Title: LOC123191172 (Peroxidase), Triticum aestivum

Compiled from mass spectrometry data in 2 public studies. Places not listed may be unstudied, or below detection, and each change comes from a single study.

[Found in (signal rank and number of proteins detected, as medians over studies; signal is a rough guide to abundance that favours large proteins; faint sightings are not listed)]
root [no. 600 of 6100 (1 study)]
leaf [no. 780 of 4100 (1 study)]

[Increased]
drought (20% PEG-6000, 8 days) vs control [leaves of hydroponically grown wheat seedlings (cultivar Leningradskaya 6)]: 1.8x (n=3)